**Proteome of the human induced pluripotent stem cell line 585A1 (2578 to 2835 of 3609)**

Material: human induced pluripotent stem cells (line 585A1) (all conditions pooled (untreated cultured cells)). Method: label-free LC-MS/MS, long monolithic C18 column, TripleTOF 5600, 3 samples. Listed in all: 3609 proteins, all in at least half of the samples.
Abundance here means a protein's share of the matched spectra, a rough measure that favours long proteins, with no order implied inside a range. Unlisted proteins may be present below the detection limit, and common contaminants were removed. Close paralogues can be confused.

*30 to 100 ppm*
ABCB7 (Iron-sulfur clusters transporter ABCB7, mitochondrial) [O75027]
ABRACL (Costars family protein ABRACL) [Q9P1F3]
ADPGK (ADP-dependent glucokinase) [Q9BRR6]
ALG12 (Dol-P-Man:Man(7)GlcNAc(2)-PP-Dol alpha-1,6-mannosyltransferase) [Q9BV10]
AP3M1 (AP-3 complex subunit mu-1) [Q9Y2T2]
APOBEC3C (DNA dC->dU-editing enzyme APOBEC-3C) [Q9NRW3]
APP (Amyloid-beta precursor protein) [P05067]
ARF6 (ADP-ribosylation factor 6) [P62330]
ARFGAP1 (ADP-ribosylation factor GTPase-activating protein 1) [Q8N6T3]
ARFGAP2 (ADP-ribosylation factor GTPase-activating protein 2) [Q8N6H7]
ARGLU1 (Arginine and glutamate-rich protein 1) [Q9NWB6]
ARHGEF7 (Rho guanine nucleotide exchange factor 7) [Q14155]
ARID1B (AT-rich interactive domain-containing protein 1B) [Q8NFD5]
ARID3A (AT-rich interactive domain-containing protein 3A) [Q99856]
ARL6IP1 (ADP-ribosylation factor-like protein 6-interacting protein 1) [Q15041]
ARL8B (ADP-ribosylation factor-like protein 8B) [Q9NVJ2]
ARMCX2 (Armadillo repeat-containing X-linked protein 2) [Q7L311]
ATP5IF1 (ATPase inhibitor, mitochondrial) [Q9UII2]
ATP6V1F (V-type proton ATPase subunit F) [Q16864]
AUP1 (Lipid droplet-regulating VLDL assembly factor AUP1) [Q9Y679]
BLVRA (Biliverdin reductase A) [P53004]
BOLA2 (BolA-like protein 2) [Q9H3K6]
BPNT2 (Golgi-resident adenosine 3',5'-bisphosphate 3'-phosphatase) [Q9NX62]
BRD1 (Bromodomain-containing protein 1) [O95696]
BRD2 (Bromodomain-containing protein 2) [P25440]
BST2 (Bone marrow stromal antigen 2) [Q10589]
CACNA2D1 (Voltage-dependent calcium channel subunit alpha-2/delta-1) [P54289]
CAMK2G (Calcium/calmodulin-dependent protein kinase type II subunit gamma) [Q13555]
CAPG (Macrophage-capping protein) [P40121]
CD2BP2 (CD2 antigen cytoplasmic tail-binding protein 2) [O95400]
CD81 (CD81 antigen) [P60033]
CDH3 (Cadherin-3) [P22223]
CELF2 (CUGBP Elav-like family member 2) [O95319]
CENPH (Centromere protein H) [Q9H3R5]
CERS2 (Ceramide synthase 2) [Q96G23]
CETN2 (Centrin-2) [P41208]
CHAF1A (Chromatin assembly factor 1 subunit A) [Q13111]
CHMP1B (Charged multivesicular body protein 1b) [Q7LBR1]
CHMP7 (Charged multivesicular body protein 7) [Q8WUX9]
CHTOP (Chromatin target of PRMT1 protein) [Q9Y3Y2]
CIT (Citron Rho-interacting kinase) [O14578]
CLASP2 (CLIP-associating protein 2) [O75122]
CMSS1 (Protein CMSS1) [Q9BQ75]
COG2 (Conserved oligomeric Golgi complex subunit 2) [Q14746]
COG6 (Conserved oligomeric Golgi complex subunit 6) [Q9Y2V7]
COQ5 (2-methoxy-6-polyprenyl-1,4-benzoquinol methylase, mitochondrial) [Q5HYK3]
COX17 (Cytochrome c oxidase copper chaperone) [Q14061]
COX7A2L (Cytochrome c oxidase subunit 7A2-like, mitochondrial) [O14548]
CSNK1A1 (Casein kinase I isoform alpha) [P48729]
CSNK1D (Casein kinase I isoform delta) [P48730]
CSTB (Cystatin-B) [P04080]
CSTF2 (Cleavage stimulation factor subunit 2) [P33240]
CTSZ (Cathepsin Z) [Q9UBR2]
CTTNBP2NL (CTTNBP2 N-terminal-like protein) [Q9P2B4]
CUX1 (Protein CASP) [Q13948]
CWC22 (Pre-mRNA-splicing factor CWC22 homolog) [Q9HCG8]
CZIB (CXXC motif containing zinc binding protein) [Q9NWV4]
DCLK1 (Serine/threonine-protein kinase DCLK1) [O15075]
DDX51 (ATP-dependent RNA helicase DDX51) [Q8N8A6]
DERA (Deoxyribose-phosphate aldolase) [Q9Y315]
DHX38 (Pre-mRNA-splicing factor ATP-dependent RNA helicase PRP16) [Q92620]
DNAJC16 (DnaJ homolog subfamily C member 16) [Q9Y2G8]
DNAJC17 (DnaJ homolog subfamily C member 17) [Q9NVM6]
DNAJC9 (DnaJ homolog subfamily C member 9) [Q8WXX5]
DTD1 (D-aminoacyl-tRNA deacylase 1) [Q8TEA8]
EIF2AK4 (eIF-2-alpha kinase GCN2) [Q9P2K8]
EMC7 (Endoplasmic reticulum membrane protein complex subunit 7) [Q9NPA0]
EMC8 (ER membrane protein complex subunit 8) [O43402]
ENPP1 (Ectonucleotide pyrophosphatase/phosphodiesterase family member 1) [P22413]
EPB41 (Protein 4.1) [P11171]
EXOC4 (Exocyst complex component 4) [Q96A65]
EYA3 (Protein phosphatase EYA3) [Q99504]
FADS1 (Acyl-CoA (8-3)-desaturase) [O60427]
FAH (Fumarylacetoacetase) [P16930]
FAHD1 (Oxaloacetate tautomerase FAHD1, mitochondrial) [Q6P587]
FASTKD2 (FAST kinase domain-containing protein 2, mitochondrial) [Q9NYY8]
FBXO2 (F-box only protein 2) [Q9UK22]
FGD4 (FYVE, RhoGEF and PH domain-containing protein 4) [Q96M96]
FKBP11 (Peptidyl-prolyl cis-trans isomerase FKBP11) [Q9NYL4]
FLNC (Filamin-C) [Q14315]
FRG1 (Protein FRG1) [Q14331]
FTH1 (Ferritin heavy chain) [P02794]
FZD7 (Frizzled-7) [O75084]
GABPA (GA-binding protein alpha chain) [Q06546]
GALC (Galactocerebrosidase) [P54803]
GALNS (N-acetylgalactosamine-6-sulfatase) [P34059]
GLMN (Glomulin) [Q92990]
GLS (Glutaminase kidney isoform, mitochondrial) [O94925]
GMDS (GDP-mannose 4,6 dehydratase) [O60547]
GNAI1 (Guanine nucleotide-binding protein G(i) subunit alpha-1) [P63096]
GNG10 (Guanine nucleotide-binding protein G(I)/G(S)/G(O) subunit gamma-10) [P50151]
GNPNAT1 (Glucosamine 6-phosphate N-acetyltransferase) [Q96EK6]
GOSR1 (Golgi SNAP receptor complex member 1) [O95249]
GPATCH4 (G patch domain-containing protein 4) [Q5T3I0]
GPX4 (Phospholipid hydroperoxide glutathione peroxidase GPX4) [P36969]
GRAMD1A (Protein Aster-A) [Q96CP6]
GSTZ1 (Maleylacetoacetate isomerase) [O43708]
HAUS6 (HAUS augmin-like complex subunit 6) [Q7Z4H7]
HIC2 (Hypermethylated in cancer 2 protein) [Q96JB3]
HOMER1 (Homer protein homolog 1) [Q86YM7]
HPF1 (Histone PARylation factor 1) [Q9NWY4]
HTATIP2 (Protein HTATIP2) [Q9BUP3]
HTRA2 (Serine protease HTRA2, mitochondrial) [O43464]
HYPK (Huntingtin-interacting protein K) [Q9NX55]
IBA57 (Iron-sulfur cluster assembly factor IBA57, mitochondrial) [Q5T440]
IFT27 (Intraflagellar transport protein 27 homolog) [Q9BW83]
INTS14 (Integrator complex subunit 14) [Q96SY0]
INTS5 (Integrator complex subunit 5) [Q6P9B9]
ISCU (Iron-sulfur cluster assembly enzyme ISCU) [Q9H1K1]
ITM2C (Integral membrane protein 2C) [Q9NQX7]
KDM2B (Lysine-specific demethylase 2B) [Q8NHM5]
KIAA0319L (Dyslexia-associated protein KIAA0319-like protein) [Q8IZA0]
KIDINS220 (Kinase D-interacting substrate of 220 kDa) [Q9ULH0]
KIF20B (Kinesin-like protein KIF20B) [Q96Q89]
KIF5C (Kinesin heavy chain isoform 5C) [O60282]
KIFC1 (Kinesin-like protein KIFC1) [Q9BW19]
KNTC1 (Kinetochore-associated protein 1) [P50748]
LAMA1 (Laminin subunit alpha-1) [P25391]
LAMTOR3 (Ragulator complex protein LAMTOR3) [Q9UHA4]
LRIG1 (Leucine-rich repeats and immunoglobulin-like domains protein 1) [Q96JA1]
LRRC8A (Volume-regulated anion channel subunit LRRC8A) [Q8IWT6]
M6PR (Cation-dependent mannose-6-phosphate receptor) [P20645]
MAD2L1 (Mitotic spindle assembly checkpoint protein MAD2A) [Q13257]
MASTL (Serine/threonine-protein kinase greatwall) [Q96GX5]
MAVS (Mitochondrial antiviral-signaling protein) [Q7Z434]
MBTD1 (MBT domain-containing protein 1) [Q05BQ5]
MCCC1 (Methylcrotonoyl-CoA carboxylase subunit alpha, mitochondrial) [Q96RQ3]
MED11 (Mediator of RNA polymerase II transcription subunit 11) [Q9P086]
MED15 (Mediator of RNA polymerase II transcription subunit 15) [Q96RN5]
MED4 (Mediator of RNA polymerase II transcription subunit 4) [Q9NPJ6]
METTL16 (RNA N(6)-adenosine-methyltransferase METTL16) [Q86W50]
MICOS13 (MICOS complex subunit MIC13) [Q5XKP0]
MLH1 (DNA mismatch repair protein Mlh1) [P40692]
MPHOSPH8 (M-phase phosphoprotein 8) [Q99549]
MRPL18 (Large ribosomal subunit protein uL18m) [Q9H0U6]
MRPL24 (Large ribosomal subunit protein uL24m) [Q96A35]
MRPL43 (Large ribosomal subunit protein mL43) [Q8N983]
MRPL48 (Large ribosomal subunit protein mL48) [Q96GC5]
MRPS18B (Small ribosomal subunit protein mS40) [Q9Y676]
MRPS26 (Small ribosomal subunit protein mS26) [Q9BYN8]
MTFP1 (Mitochondrial fission process protein 1) [Q9UDX5]
MYCBP (c-Myc-binding protein) [Q99417]
MYL6B (Myosin light chain 6B) [P14649]
NANS (N-acetylneuraminate-9-phosphate synthase) [Q9NR45]
NCAPD3 (Condensin-2 complex subunit D3) [P42695]
NDC80 (Kinetochore protein NDC80 homolog) [O14777]
NDUFA11 (NADH dehydrogenase [ubiquinone] 1 alpha subcomplex subunit 11) [Q86Y39]
NDUFB3 (NADH dehydrogenase [ubiquinone] 1 beta subcomplex subunit 3) [O43676]
NEDD4L (E3 ubiquitin-protein ligase NEDD4-like) [Q96PU5]
NFU1 (NFU1 iron-sulfur cluster scaffold homolog, mitochondrial) [Q9UMS0]
NFYC (Nuclear transcription factor Y subunit gamma) [Q13952]
NIBAN2 (Protein Niban 2) [Q96TA1]
NOL7 (U3 small nucleolar RNA-associated protein NOL7) [Q9UMY1]
NRDC (Nardilysin) [O43847]
NSMCE1 (Non-structural maintenance of chromosomes element 1 homolog) [Q8WV22]
NSMCE3 (Non-structural maintenance of chromosomes element 3 homolog) [Q96MG7]
NT5DC3 (5'-nucleotidase domain-containing protein 3) [Q86UY8]
NTHL1 (Endonuclease III-like protein 1) [P78549]
NUBPL (Iron-sulfur cluster transfer protein NUBPL) [Q8TB37]
OTX2 (Homeobox protein OTX2) [P32243]
P4HA2 (Prolyl 4-hydroxylase subunit alpha-2) [O15460]
PACSIN2 (Protein kinase C and casein kinase substrate in neurons protein 2) [Q9UNF0]
PACSIN3 (Protein kinase C and casein kinase substrate in neurons protein 3) [Q9UKS6]
PCMT1 (Protein-L-isoaspartate(D-aspartate) O-methyltransferase) [P22061]
PCNP (PEST proteolytic signal-containing nuclear protein) [Q8WW12]
PDK1 ([Pyruvate dehydrogenase (acetyl-transferring)] kinase isozyme 1, mitochondrial) [Q15118]
PEX11B (Peroxisomal membrane protein 11B) [O96011]
PEX14 (Peroxisomal membrane protein PEX14) [O75381]
PHF3 (PHD finger protein 3) [Q92576]
PIN1 (Peptidyl-prolyl cis-trans isomerase NIMA-interacting 1) [Q13526]
PITPNB (Phosphatidylinositol transfer protein beta isoform) [P48739]
PITRM1 (Presequence protease, mitochondrial) [Q5JRX3]
PKP4 (Plakophilin-4) [Q99569]
PLPBP (Pyridoxal phosphate homeostasis protein) [O94903]
PNISR (Arginine/serine-rich protein PNISR) [Q8TF01]
POFUT2 (GDP-fucose protein O-fucosyltransferase 2) [Q9Y2G5]
POLA1 (DNA polymerase alpha catalytic subunit) [P09884]
POLG2 (DNA polymerase subunit gamma-2) [Q9UHN1]
PPIC (Peptidyl-prolyl cis-trans isomerase C) [P45877]
PPIL3 (Peptidyl-prolyl cis-trans isomerase-like 3) [Q9H2H8]
PPP1R14B (Protein phosphatase 1 regulatory subunit 14B) [Q96C90]
PPP6C (Serine/threonine-protein phosphatase 6 catalytic subunit) [O00743]
PRAF2 (PRA1 family protein 2) [O60831]
PRIM1 (DNA primase small subunit) [P49642]
PRIM2 (DNA primase large subunit) [P49643]
PRKAG1 (5'-AMP-activated protein kinase subunit gamma-1) [P54619]
PTDSS1 (Phosphatidylserine synthase 1) [P48651]
PTK2 (Focal adhesion kinase 1) [Q05397]
PTPN11 (Tyrosine-protein phosphatase non-receptor type 11) [Q06124]
PWWP2A (PWWP domain-containing protein 2A) [Q96N64]
RAB6B (Ras-related protein Rab-6B) [Q9NRW1]
RAB8A (Ras-related protein Rab-8A) [P61006]
RAB9A (Ras-related protein Rab-9A) [P51151]
RAPGEF2 (Rap guanine nucleotide exchange factor 2) [Q9Y4G8]
RBBP5 (Retinoblastoma-binding protein 5) [Q15291]
RCOR1 (REST corepressor 1) [Q9UKL0]
REEP5 (Receptor expression-enhancing protein 5) [Q00765]
RER1 (Protein RER1) [O15258]
RHOG (Rho-related GTP-binding protein RhoG) [P84095]
RHOT1 (Mitochondrial Rho GTPase 1) [Q8IXI2]
RPAP3 (RNA polymerase II-associated protein 3) [Q9H6T3]
RPL22L1 (Ribosomal protein eL22-like) [Q6P5R6]
RRAGA (Ras-related GTP-binding protein A) [Q7L523]
SAP30 (Histone deacetylase complex subunit SAP30) [O75446]
SARDH (Sarcosine dehydrogenase, mitochondrial) [Q9UL12]
SCAMP3 (Secretory carrier-associated membrane protein 3) [O14828]
SEC16A (Protein transport protein Sec16A) [O15027]
SENP3 (Sentrin-specific protease 3) [Q9H4L4]
SETDB1 (Histone-lysine N-methyltransferase SETDB1) [Q15047]
SH3BGRL3 (SH3 domain-binding glutamic acid-rich-like protein 3) [Q9H299]
SH3PXD2B (SH3 and PX domain-containing protein 2B) [A1X283]
SIRT1 (NAD-dependent protein deacetylase sirtuin-1) [Q96EB6]
SLC27A3 (Long-chain fatty acid transport protein 3) [Q5K4L6]
SLC35B2 (Adenosine 3'-phospho 5'-phosphosulfate transporter 1) [Q8TB61]
SLC4A1AP (Kanadaptin) [Q9BWU0]
SLX9 (Ribosome biogenesis protein SLX9 homolog) [Q9NSI2]
SMAD4 (Mothers against decapentaplegic homolog 4) [Q13485]
SMARCAD1 (SWI/SNF-related matrix-associated actin-dependent regulator of chromatin subfamily A containing DEAD/H box 1) [Q9H4L7]
SMG1 (Serine/threonine-protein kinase SMG1) [Q96Q15]
SMIM11 (Small integral membrane protein 11) [P58511]
SNX3 (Sorting nexin-3) [O60493]
SNX6 (Sorting nexin-6) [Q9UNH7]
SOX2 (Transcription factor SOX-2) [P48431]
STAT3 (Signal transducer and activator of transcription 3) [P40763]
STX5 (Syntaxin-5) [Q13190]
STX6 (Syntaxin-6) [O43752]
SUPT4H1 (Transcription elongation factor SPT4) [P63272]
SUZ12 (Polycomb protein SUZ12) [Q15022]
TACC3 (Transforming acidic coiled-coil-containing protein 3) [Q9Y6A5]
TAF6 (Transcription initiation factor TFIID subunit 6) [P49848]
TCF7L2 (Transcription factor 7-like 2) [Q9NQB0]
TENT4B (Terminal nucleotidyltransferase 4B) [Q8NDF8]
TMEM167A (Protein kish-A) [Q8TBQ9]
TMEM209 (Transmembrane protein 209) [Q96SK2]
TOMM5 (Mitochondrial import receptor subunit TOM5 homolog) [Q8N4H5]
TOMM6 (Mitochondrial import receptor subunit TOM6 homolog) [Q96B49]
TOR1A (Torsin-1A) [O14656]
TRABD (TraB domain-containing protein) [Q9H4I3]
TRIP6 (Thyroid receptor-interacting protein 6) [Q15654]
TSG101 (Tumor susceptibility gene 101 protein) [Q99816]
TXLNA (Alpha-taxilin) [P40222]
UBA5 (Ubiquitin-like modifier-activating enzyme 5) [Q9GZZ9]
UBE2G1 (Ubiquitin-conjugating enzyme E2 G1) [P62253]
UCHL5 (Ubiquitin carboxyl-terminal hydrolase isozyme L5) [Q9Y5K5]
UFM1 (Ubiquitin-fold modifier 1) [P61960]
UNC45A (Protein unc-45 homolog A) [Q9H3U1]
UPF2 (Regulator of nonsense transcripts 2) [Q9HAU5]
USP15 (Ubiquitin carboxyl-terminal hydrolase 15) [Q9Y4E8]
USP36 (Ubiquitin carboxyl-terminal hydrolase 36) [Q9P275]
VLDLR (Very low-density lipoprotein receptor) [P98155]
VPS26A (Vacuolar protein sorting-associated protein 26A) [O75436]
VPS29 (Vacuolar protein sorting-associated protein 29) [Q9UBQ0]
VPS53 (Vacuolar protein sorting-associated protein 53 homolog) [Q5VIR6]
WASHC4 (WASH complex subunit 4) [Q2M389]
ZDHHC13 (Palmitoyltransferase ZDHHC13) [Q8IUH4]
ZNF384 (Zinc finger protein 384) [Q8TF68]
ZRANB2 (Zinc finger Ran-binding domain-containing protein 2) [O95218]
ZSCAN10 (Zinc finger and SCAN domain-containing protein 10) [Q96SZ4]